Plasma proteins biotinylated by ER-lumen TurboID in mouse hepatocytes

Mice received an adeno-associated virus in which the hepatocyte-specific TBG promoter drives TurboID, a fast engineered biotin ligase, held in the endoplasmic reticulum lumen by a KDEL retention signal. After the animals were given biotin, proteins labeled as they passed through the hepatocyte secretory pathway entered the blood. These were captured from plasma with streptavidin. Control mice received an AAV without this labeling enzyme, so the comparison separates hepatocyte-labeled secreted proteins from plasma proteins that bind the beads nonspecifically.

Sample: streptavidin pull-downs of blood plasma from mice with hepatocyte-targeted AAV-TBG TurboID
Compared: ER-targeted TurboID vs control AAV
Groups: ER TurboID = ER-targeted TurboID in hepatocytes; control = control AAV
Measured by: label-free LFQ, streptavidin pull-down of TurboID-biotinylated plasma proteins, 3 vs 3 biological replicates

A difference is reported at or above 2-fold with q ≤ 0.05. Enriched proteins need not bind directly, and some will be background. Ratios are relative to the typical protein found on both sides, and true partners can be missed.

Of 110 proteins compared, 18 were enriched.

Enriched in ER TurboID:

| gene | factor | same direction in | q |
| --- | --- | --- | --- |
| Mbl1 | 32× | 3/3 | 0.001 |
| Itih1 | 21× | 3/3 | 0.001 |
| Egfr | 16× | 3/3 | 0.002 |
| C9 | 12× | 3/3 | 0.002 |
| C8g | 12× | 3/3 | 0.002 |
| C5 | 11× | 3/3 | 0.001 |
| Mbl2 | 11× | 3/3 | 0.03 |
| Cfi | 10× | 3/3 | 0.006 |
| C8a | 10× | 3/3 | 0.002 |
| Lifr | 8.9× | 3/3 | 0.01 |
| Inhca | 8.7× | 3/3 | 0.002 |
| C8b | 6.5× | 3/3 | 0.02 |
| Klkb1 | 5× | 3/3 | 0.04 |
| Afm | 4.5× | 3/3 | 0.04 |
| Mug1 | 3.7× | 3/3 | 0.008 |
| Pzp | 3.2× | 3/3 | 0.01 |
| F2 | 3.1× | 3/3 | 0.03 |
| Serping1 | 2.6× | 3/3 | 0.05 |

The enriched proteins are largely textbook liver-derived plasma proteins: terminal complement components (C5, C8 alpha, beta and gamma, C9), the collectins Mbl1 and Mbl2, complement factor I, inter-alpha-trypsin inhibitor H1, afamin and prothrombin. Egfr and Lifr most likely reflect their soluble circulating forms. Values describe enrichment on streptavidin beads, not how much of each protein circulates, and some enriched proteins may be co-captured partners rather than directly biotinylated.